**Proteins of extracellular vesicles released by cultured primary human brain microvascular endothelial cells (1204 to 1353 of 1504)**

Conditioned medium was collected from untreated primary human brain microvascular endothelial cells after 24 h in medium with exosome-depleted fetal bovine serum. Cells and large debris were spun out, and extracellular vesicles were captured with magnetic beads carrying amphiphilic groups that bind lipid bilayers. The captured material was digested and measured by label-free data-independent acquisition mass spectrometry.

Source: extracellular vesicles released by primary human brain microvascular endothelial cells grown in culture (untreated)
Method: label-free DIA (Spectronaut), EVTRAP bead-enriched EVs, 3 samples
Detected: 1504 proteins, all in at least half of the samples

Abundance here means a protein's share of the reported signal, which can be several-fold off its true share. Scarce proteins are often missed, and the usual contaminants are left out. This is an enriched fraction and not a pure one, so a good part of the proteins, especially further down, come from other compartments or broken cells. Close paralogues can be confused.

{"Gene name": "REXO2", "Name": "Oligoribonuclease, mitochondrial", "Amount (ppm)": 15, "Annotated in": "mitochondrion and cytoplasm"}
{"Gene name": "PRPSAP1", "Name": "Phosphoribosyl pyrophosphate synthase-associated protein 1", "Amount (ppm)": 15, "Annotated in": ""}
{"Gene name": "NOP56", "Name": "Nucleolar protein 56", "Amount (ppm)": 15, "Annotated in": "nucleus and nucleolus"}
{"Gene name": "TJP2", "Name": "Tight junction protein 2", "Amount (ppm)": 15, "Annotated in": "cell junction and adherens junction"}
{"Gene name": "GLT8D1", "Name": "Glycosyltransferase 8 domain-containing protein 1", "Amount (ppm)": 15, "Annotated in": "membrane"}
{"Gene name": "DNAJA2", "Name": "DnaJ homolog subfamily A member 2", "Amount (ppm)": 15, "Annotated in": "membrane"}
{"Gene name": "EPS15L1", "Name": "Epidermal growth factor receptor substrate 15-like 1", "Amount (ppm)": 15, "Annotated in": "cell membrane and nucleus"}
{"Gene name": "RPS27", "Name": "Small ribosomal subunit protein eS27", "Amount (ppm)": 15, "Annotated in": "cytoplasm and nucleus"}
{"Gene name": "COPS5", "Name": "COP9 signalosome complex subunit 5", "Amount (ppm)": 15, "Annotated in": "cytoplasm and cytosol"}
{"Gene name": "DNPH1", "Name": "5-hydroxymethyl-dUMP N-hydrolase", "Amount (ppm)": 15, "Annotated in": "cytoplasm and nucleus"}
{"Gene name": "TGFBR3", "Name": "Transforming growth factor beta receptor type 3", "Amount (ppm)": 15, "Annotated in": "cell membrane and secreted"}
{"Gene name": "ADAMTSL4", "Name": "ADAMTS-like protein 4", "Amount (ppm)": 15, "Annotated in": "secreted and extracellular space"}
{"Gene name": "PFDN5", "Name": "Prefoldin subunit 5", "Amount (ppm)": 15, "Annotated in": "nucleus and cytoplasm"}
{"Gene name": "SERBP1", "Name": "SERPINE1 mRNA-binding protein 1", "Amount (ppm)": 15, "Annotated in": "cytoplasm and nucleus"}
{"Gene name": "FAM3C", "Name": "Protein FAM3C", "Amount (ppm)": 15, "Annotated in": "secreted and cytoplasmic vesicle"}
{"Gene name": "RAD23B", "Name": "UV excision repair protein RAD23 homolog B", "Amount (ppm)": 15, "Annotated in": "nucleus and cytoplasm"}
{"Gene name": "PDGFA", "Name": "Platelet-derived growth factor subunit A", "Amount (ppm)": 15, "Annotated in": "secreted"}
{"Gene name": "PLD3", "Name": "5'-3' exonuclease PLD3", "Amount (ppm)": 15, "Annotated in": "endoplasmic reticulum and lysosome"}
{"Gene name": "CASP7", "Name": "Caspase-7", "Amount (ppm)": 15, "Annotated in": "cytoplasm and cytosol"}
{"Gene name": "MYG1", "Name": "MYG1 exonuclease", "Amount (ppm)": 14, "Annotated in": "nucleus and nucleoplasm"}
{"Gene name": "CLN5", "Name": "Bis(monoacylglycero)phosphate synthase CLN5", "Amount (ppm)": 14, "Annotated in": "lysosome and membrane"}
{"Gene name": "TES", "Name": "Testin", "Amount (ppm)": 14, "Annotated in": "cytoplasm and cell junction"}
{"Gene name": "BCCIP", "Name": "BRCA2 and CDKN1A-interacting protein", "Amount (ppm)": 14, "Annotated in": "nucleus and cytoplasm"}
{"Gene name": "CAV1", "Name": "Caveolin-1", "Amount (ppm)": 14, "Annotated in": "Golgi and cell membrane"}
{"Gene name": "ASPN", "Name": "Asporin", "Amount (ppm)": 14, "Annotated in": "secreted and extracellular space"}
{"Gene name": "UBA3", "Name": "NEDD8-activating enzyme E1 catalytic subunit", "Amount (ppm)": 14, "Annotated in": ""}
{"Gene name": "COLEC12", "Name": "Collectin-12", "Amount (ppm)": 14, "Annotated in": "membrane"}
{"Gene name": "ACADVL", "Name": "Very long-chain specific acyl-CoA dehydrogenase, mitochondrial", "Amount (ppm)": 14, "Annotated in": "mitochondrion"}
{"Gene name": "IDE", "Name": "Insulin-degrading enzyme", "Amount (ppm)": 14, "Annotated in": "cytoplasm and cytosol"}
{"Gene name": "SEC24D", "Name": "Protein transport protein Sec24D", "Amount (ppm)": 14, "Annotated in": "cytoplasmic vesicle and copii-coated vesicle membrane"}
{"Gene name": "TJP1", "Name": "Tight junction protein 1", "Amount (ppm)": 14, "Annotated in": "cell membrane and cell junction"}
{"Gene name": "USP7", "Name": "Ubiquitin carboxyl-terminal hydrolase 7", "Amount (ppm)": 14, "Annotated in": "nucleus and cytoplasm"}
{"Gene name": "ST6GAL1", "Name": "Beta-galactoside alpha-2,6-sialyltransferase 1", "Amount (ppm)": 14, "Annotated in": "Golgi and secreted"}
{"Gene name": "CDV3", "Name": "Protein CDV3 homolog", "Amount (ppm)": 14, "Annotated in": "cytoplasm"}
{"Gene name": "ATP5PO", "Name": "ATP synthase peripheral stalk subunit OSCP, mitochondrial", "Amount (ppm)": 14, "Annotated in": "mitochondrion"}
{"Gene name": "RPL13A", "Name": "Large ribosomal subunit protein uL13", "Amount (ppm)": 14, "Annotated in": "cytoplasm"}
{"Gene name": "TAF15", "Name": "TATA-binding protein-associated factor 2N", "Amount (ppm)": 14, "Annotated in": "nucleus and cytoplasm"}
{"Gene name": "COPS3", "Name": "COP9 signalosome complex subunit 3", "Amount (ppm)": 14, "Annotated in": "cytoplasm and nucleus"}
{"Gene name": "EXOSC2", "Name": "Exosome complex component RRP4", "Amount (ppm)": 14, "Annotated in": "cytoplasm and nucleus"}
{"Gene name": "PIP4K2A", "Name": "Phosphatidylinositol 5-phosphate 4-kinase type-2 alpha", "Amount (ppm)": 14, "Annotated in": "cell membrane and nucleus"}
{"Gene name": "SRSF9", "Name": "Serine/arginine-rich splicing factor 9", "Amount (ppm)": 14, "Annotated in": "nucleus"}
{"Gene name": "PPIH", "Name": "Peptidyl-prolyl cis-trans isomerase H", "Amount (ppm)": 14, "Annotated in": "nucleus and cytoplasm"}
{"Gene name": "GLA", "Name": "Alpha-galactosidase A", "Amount (ppm)": 14, "Annotated in": "lysosome"}
{"Gene name": "SF1", "Name": "Splicing factor 1", "Amount (ppm)": 14, "Annotated in": "nucleus"}
{"Gene name": "FAHD2A", "Name": "Oxaloacetate tautomerase FAHD2A, mitochondrial", "Amount (ppm)": 13, "Annotated in": "mitochondrion"}
{"Gene name": "TRIP10", "Name": "Cdc42-interacting protein 4", "Amount (ppm)": 13, "Annotated in": "cytoplasm and cytoskeleton"}
{"Gene name": "TFRC", "Name": "Transferrin receptor protein 1", "Amount (ppm)": 13, "Annotated in": "cell membrane and melanosome"}
{"Gene name": "CPNE3", "Name": "Copine-3", "Amount (ppm)": 13, "Annotated in": "nucleus and cytoplasm"}
{"Gene name": "PAPSS2", "Name": "Bifunctional 3'-phosphoadenosine 5'-phosphosulfate synthase 2", "Amount (ppm)": 13, "Annotated in": ""}
{"Gene name": "CYB5R3", "Name": "NADH-cytochrome b5 reductase 3", "Amount (ppm)": 13, "Annotated in": "endoplasmic reticulum and mitochondrion"}
{"Gene name": "RRAS", "Name": "Ras-related protein R-Ras", "Amount (ppm)": 13, "Annotated in": "cell membrane"}
{"Gene name": "CORO7", "Name": "Coronin-7", "Amount (ppm)": 13, "Annotated in": "Golgi and cytoplasmic vesicle"}
{"Gene name": "DDX42", "Name": "ATP-dependent RNA helicase DDX42", "Amount (ppm)": 13, "Annotated in": "cytoplasm and nucleus"}
{"Gene name": "ADAM15", "Name": "Disintegrin and metalloproteinase domain-containing protein 15", "Amount (ppm)": 13, "Annotated in": "endomembrane system and cell junction"}
{"Gene name": "MYH10", "Name": "Myosin-10", "Amount (ppm)": 13, "Annotated in": "cell projection and lamellipodium"}
{"Gene name": "VPS25", "Name": "Vacuolar protein-sorting-associated protein 25", "Amount (ppm)": 13, "Annotated in": "cytoplasm and endosome membrane"}
{"Gene name": "STK24", "Name": "Serine/threonine-protein kinase 24", "Amount (ppm)": 13, "Annotated in": "cytoplasm and nucleus"}
{"Gene name": "FUS", "Name": "RNA-binding protein FUS", "Amount (ppm)": 13, "Annotated in": "nucleus"}
{"Gene name": "PTPA", "Name": "Serine/threonine-protein phosphatase 2A activator", "Amount (ppm)": 13, "Annotated in": "cytoplasm and nucleus"}
{"Gene name": "FAM107B", "Name": "Protein FAM107B", "Amount (ppm)": 13, "Annotated in": ""}
{"Gene name": "PKN1", "Name": "Serine/threonine-protein kinase N1", "Amount (ppm)": 13, "Annotated in": "cytoplasm and nucleus"}
{"Gene name": "KPNA4", "Name": "Importin subunit alpha-3", "Amount (ppm)": 13, "Annotated in": "cytoplasm and nucleus"}
{"Gene name": "CCN1", "Name": "CCN family member 1", "Amount (ppm)": 12, "Annotated in": "secreted"}
{"Gene name": "NOTCH1", "Name": "Neurogenic locus notch homolog protein 1", "Amount (ppm)": 12, "Annotated in": "cell membrane and late endosome membrane"}
{"Gene name": "BSG", "Name": "Basigin", "Amount (ppm)": 12, "Annotated in": "melanosome and cell membrane"}
{"Gene name": "RBP1", "Name": "Retinol-binding protein 1", "Amount (ppm)": 12, "Annotated in": "cytoplasm and lipid droplet"}
{"Gene name": "GXYLT1", "Name": "Glucoside xylosyltransferase 1", "Amount (ppm)": 12, "Annotated in": "membrane"}
{"Gene name": "RBM25", "Name": "RNA-binding protein 25", "Amount (ppm)": 12, "Annotated in": "nucleus and cytoplasm"}
{"Gene name": "LYPLAL1", "Name": "Lysophospholipase-like protein 1", "Amount (ppm)": 12, "Annotated in": "cytoplasm and cytosol"}
{"Gene name": "RPN2", "Name": "Dolichyl-diphosphooligosaccharide--protein glycosyltransferase subunit 2", "Amount (ppm)": 12, "Annotated in": "endoplasmic reticulum"}
{"Gene name": "H2BC11/H2BC17/H2BC3/…", "Name": "Histone H2B type 1-J", "Amount (ppm)": 12, "Annotated in": "nucleus and chromosome"}
{"Gene name": "PIN1", "Name": "Peptidyl-prolyl cis-trans isomerase NIMA-interacting 1", "Amount (ppm)": 12, "Annotated in": "nucleus and cytoplasm"}
{"Gene name": "ARF6", "Name": "ADP-ribosylation factor 6", "Amount (ppm)": 12, "Annotated in": "cytoplasm and cytosol"}
{"Gene name": "U2AF2", "Name": "Splicing factor U2AF 65 kDa subunit", "Amount (ppm)": 12, "Annotated in": "nucleus"}
{"Gene name": "EDIL3", "Name": "EGF-like repeat and discoidin I-like domain-containing protein 3", "Amount (ppm)": 12, "Annotated in": "secreted"}
{"Gene name": "HP1BP3", "Name": "Heterochromatin protein 1-binding protein 3", "Amount (ppm)": 12, "Annotated in": "nucleus and chromosome"}
{"Gene name": "mars.01", "Name": "", "Amount (ppm)": 12, "Annotated in": ""}
{"Gene name": "PPCS", "Name": "Phosphopantothenate--cysteine ligase", "Amount (ppm)": 12, "Annotated in": ""}
{"Gene name": "AKR7A2", "Name": "Aflatoxin B1 aldehyde reductase member 2", "Amount (ppm)": 12, "Annotated in": "mitochondrion and Golgi"}
{"Gene name": "RPL3", "Name": "Large ribosomal subunit protein uL3", "Amount (ppm)": 12, "Annotated in": "nucleus and nucleolus"}
{"Gene name": "LSM6", "Name": "U6 snRNA-associated Sm-like protein LSm6", "Amount (ppm)": 12, "Annotated in": "cytoplasm and nucleus"}
{"Gene name": "DCTD", "Name": "Deoxycytidylate deaminase", "Amount (ppm)": 12, "Annotated in": ""}
{"Gene name": "ROCK1/ROCK2", "Name": "Rho-associated protein kinase 1", "Amount (ppm)": 11, "Annotated in": "cytoplasm and cytoskeleton"}
{"Gene name": "RABGGTA", "Name": "Geranylgeranyl transferase type-2 subunit alpha", "Amount (ppm)": 11, "Annotated in": ""}
{"Gene name": "FGF2", "Name": "Fibroblast growth factor 2", "Amount (ppm)": 11, "Annotated in": "secreted and nucleus"}
{"Gene name": "CDH11", "Name": "Cadherin-11", "Amount (ppm)": 11, "Annotated in": "cell membrane"}
{"Gene name": "ATP6V1G1", "Name": "V-type proton ATPase subunit G 1", "Amount (ppm)": 11, "Annotated in": "apical cell membrane"}
{"Gene name": "RPS6", "Name": "Small ribosomal subunit protein eS6", "Amount (ppm)": 11, "Annotated in": "cytoplasm and nucleus"}
{"Gene name": "LPP", "Name": "Lipoma-preferred partner", "Amount (ppm)": 11, "Annotated in": "nucleus and cytoplasm"}
{"Gene name": "DCUN1D1", "Name": "DCN1-like protein 1", "Amount (ppm)": 11, "Annotated in": "nucleus and cytoplasm"}
{"Gene name": "ATP6V1C1", "Name": "V-type proton ATPase subunit C 1", "Amount (ppm)": 11, "Annotated in": "cytoplasmic vesicle and secretory vesicle"}
{"Gene name": "MET", "Name": "Hepatocyte growth factor receptor", "Amount (ppm)": 11, "Annotated in": "membrane and secreted"}
{"Gene name": "SERPINE2", "Name": "Glia-derived nexin", "Amount (ppm)": 11, "Annotated in": "secreted and extracellular space"}
{"Gene name": "EIF3K", "Name": "Eukaryotic translation initiation factor 3 subunit K", "Amount (ppm)": 11, "Annotated in": "nucleus and cytoplasm"}
{"Gene name": "PLCG1", "Name": "1-phosphatidylinositol 4,5-bisphosphate phosphodiesterase gamma-1", "Amount (ppm)": 11, "Annotated in": "cell projection and lamellipodium"}
{"Gene name": "ZNF428", "Name": "Zinc finger protein 428", "Amount (ppm)": 11, "Annotated in": ""}
{"Gene name": "ANGPTL2", "Name": "Angiopoietin-related protein 2", "Amount (ppm)": 11, "Annotated in": "secreted"}
{"Gene name": "PCYT1A", "Name": "Choline-phosphate cytidylyltransferase A", "Amount (ppm)": 11, "Annotated in": "cytoplasm and cytosol"}
{"Gene name": "STAT3", "Name": "Signal transducer and activator of transcription 3", "Amount (ppm)": 11, "Annotated in": "cytoplasm and nucleus"}
{"Gene name": "FKBP5", "Name": "Peptidyl-prolyl cis-trans isomerase FKBP5", "Amount (ppm)": 11, "Annotated in": "cytoplasm and nucleus"}
{"Gene name": "DDX39A", "Name": "ATP-dependent RNA helicase DDX39A", "Amount (ppm)": 11, "Annotated in": "nucleus and cytoplasm"}
{"Gene name": "CLINT1", "Name": "Clathrin interactor 1", "Amount (ppm)": 10, "Annotated in": "cytoplasm and perinuclear region"}
{"Gene name": "LXN", "Name": "Latexin", "Amount (ppm)": 10, "Annotated in": "cytoplasm"}
{"Gene name": "RPS4Y1", "Name": "Small ribosomal subunit protein eS4, Y isoform 1", "Amount (ppm)": 10, "Annotated in": ""}
{"Gene name": "PCDH18", "Name": "Protocadherin-18", "Amount (ppm)": 10, "Annotated in": "cell membrane"}
{"Gene name": "NUMA1", "Name": "Nuclear mitotic apparatus protein 1", "Amount (ppm)": 10, "Annotated in": "nucleus and nucleoplasm"}
{"Gene name": "NUDCD1", "Name": "NudC domain-containing protein 1", "Amount (ppm)": 10, "Annotated in": "cytoplasm and nucleus"}
{"Gene name": "ANXA4", "Name": "Annexin A4", "Amount (ppm)": 10, "Annotated in": "zymogen granule membrane"}
{"Gene name": "GDI1", "Name": "Rab GDP dissociation inhibitor alpha", "Amount (ppm)": 10, "Annotated in": "cytoplasm and Golgi"}
{"Gene name": "SEMA4C", "Name": "Semaphorin-4C", "Amount (ppm)": 10, "Annotated in": "postsynaptic density membrane and cytoplasmic vesicle"}
{"Gene name": "THOP1", "Name": "Thimet oligopeptidase", "Amount (ppm)": 10, "Annotated in": "cytoplasm"}
{"Gene name": "GLTP", "Name": "Glycolipid transfer protein", "Amount (ppm)": 10, "Annotated in": "cytoplasm"}
{"Gene name": "PGAM5", "Name": "Serine/threonine-protein phosphatase PGAM5, mitochondrial", "Amount (ppm)": 9.9, "Annotated in": "mitochondrion"}
{"Gene name": "DYNLT1", "Name": "Dynein light chain Tctex-type 1", "Amount (ppm)": 9.8, "Annotated in": "Golgi and cytoplasm"}
{"Gene name": "GNB4", "Name": "Guanine nucleotide-binding protein subunit beta-4", "Amount (ppm)": 9.8, "Annotated in": ""}
{"Gene name": "BAG3", "Name": "BAG family molecular chaperone regulator 3", "Amount (ppm)": 9.8, "Annotated in": "nucleus and cytoplasm"}
{"Gene name": "MMP10", "Name": "Stromelysin-2", "Amount (ppm)": 9.8, "Annotated in": "secreted and extracellular space"}
{"Gene name": "FTH1", "Name": "Ferritin heavy chain", "Amount (ppm)": 9.7, "Annotated in": "cytoplasm and lysosome"}
{"Gene name": "MATR3", "Name": "Matrin-3", "Amount (ppm)": 9.7, "Annotated in": "nucleus"}
{"Gene name": "FBL", "Name": "rRNA 2'-O-methyltransferase fibrillarin", "Amount (ppm)": 9.6, "Annotated in": "nucleus and nucleolus"}
{"Gene name": "AHNAK2", "Name": "Protein AHNAK2", "Amount (ppm)": 9.6, "Annotated in": "nucleus"}
{"Gene name": "ECPAS", "Name": "Proteasome adapter and scaffold protein ECM29", "Amount (ppm)": 9.5, "Annotated in": "endoplasmic reticulum and endosome"}
{"Gene name": "PTRHD1", "Name": "Putative peptidyl-tRNA hydrolase PTRHD1", "Amount (ppm)": 9.4, "Annotated in": ""}
{"Gene name": "DAD1", "Name": "Dolichyl-diphosphooligosaccharide--protein glycosyltransferase subunit DAD1", "Amount (ppm)": 9.4, "Annotated in": "endoplasmic reticulum"}
{"Gene name": "SNRNP40", "Name": "U5 small nuclear ribonucleoprotein 40 kDa protein", "Amount (ppm)": 9.4, "Annotated in": "nucleus"}
{"Gene name": "KLC1", "Name": "Kinesin light chain 1", "Amount (ppm)": 9.4, "Annotated in": "cell projection and growth cone"}
{"Gene name": "ATP6V1H", "Name": "V-type proton ATPase subunit H", "Amount (ppm)": 9.4, "Annotated in": "cytoplasmic vesicle and clathrin-coated vesicle membrane"}
{"Gene name": "SNRPF", "Name": "Small nuclear ribonucleoprotein F", "Amount (ppm)": 9.3, "Annotated in": "cytoplasm and cytosol"}
{"Gene name": "CBX1", "Name": "Chromobox protein homolog 1", "Amount (ppm)": 9.3, "Annotated in": "nucleus"}
{"Gene name": "UBA6", "Name": "Ubiquitin-like modifier-activating enzyme 6", "Amount (ppm)": 9.3, "Annotated in": ""}
{"Gene name": "PRPF4", "Name": "U4/U6 small nuclear ribonucleoprotein Prp4", "Amount (ppm)": 9.3, "Annotated in": "nucleus"}
{"Gene name": "DNAJA1", "Name": "DnaJ homolog subfamily A member 1", "Amount (ppm)": 9.3, "Annotated in": "membrane and cytoplasm"}
{"Gene name": "SRRM2", "Name": "Serine/arginine repetitive matrix protein 2", "Amount (ppm)": 9.2, "Annotated in": "nucleus"}
{"Gene name": "TOM1", "Name": "Target of Myb1 membrane trafficking protein", "Amount (ppm)": 9.2, "Annotated in": "cytoplasm and endosome membrane"}
{"Gene name": "BROX", "Name": "BRO1 domain-containing protein BROX", "Amount (ppm)": 9.2, "Annotated in": "nucleus"}
{"Gene name": "SGCE", "Name": "Epsilon-sarcoglycan", "Amount (ppm)": 9.1, "Annotated in": "cell membrane and sarcolemma"}
{"Gene name": "TMEM132A", "Name": "Transmembrane protein 132A", "Amount (ppm)": 9.1, "Annotated in": "Golgi and endoplasmic reticulum"}
{"Gene name": "HPSE", "Name": "Heparanase", "Amount (ppm)": 9.1, "Annotated in": "lysosome and secreted"}
{"Gene name": "EIF3H", "Name": "Eukaryotic translation initiation factor 3 subunit H", "Amount (ppm)": 9, "Annotated in": "cytoplasm"}
{"Gene name": "HCLS1", "Name": "Hematopoietic lineage cell-specific protein", "Amount (ppm)": 8.8, "Annotated in": "membrane and cytoplasm"}
{"Gene name": "PSMG1", "Name": "Proteasome assembly chaperone 1", "Amount (ppm)": 8.8, "Annotated in": "cytoplasm and endoplasmic reticulum"}
{"Gene name": "PHPT1", "Name": "14 kDa phosphohistidine phosphatase", "Amount (ppm)": 8.7, "Annotated in": "cytoplasm"}
{"Gene name": "TOMM34", "Name": "Mitochondrial import receptor subunit TOM34", "Amount (ppm)": 8.6, "Annotated in": "cytoplasm and mitochondrion"}
{"Gene name": "UQCRC1", "Name": "Cytochrome b-c1 complex subunit 1, mitochondrial", "Amount (ppm)": 8.6, "Annotated in": "mitochondrion"}
{"Gene name": "SERPINB1", "Name": "Leukocyte elastase inhibitor", "Amount (ppm)": 8.6, "Annotated in": "secreted and cytoplasm"}
{"Gene name": "CUL3", "Name": "Cullin-3", "Amount (ppm)": 8.6, "Annotated in": "nucleus and Golgi"}
{"Gene name": "HSD17B4", "Name": "Peroxisomal multifunctional enzyme type 2", "Amount (ppm)": 8.5, "Annotated in": "peroxisome"}
{"Gene name": "DCTPP1", "Name": "dCTP pyrophosphatase 1", "Amount (ppm)": 8.4, "Annotated in": "mitochondrion and nucleus"}
{"Gene name": "STRN3", "Name": "Striatin-3", "Amount (ppm)": 8.3, "Annotated in": "cytoplasm and membrane"}
{"Gene name": "SULT1E1", "Name": "Sulfotransferase 1E1", "Amount (ppm)": 8.3, "Annotated in": "cytoplasm and cytosol"}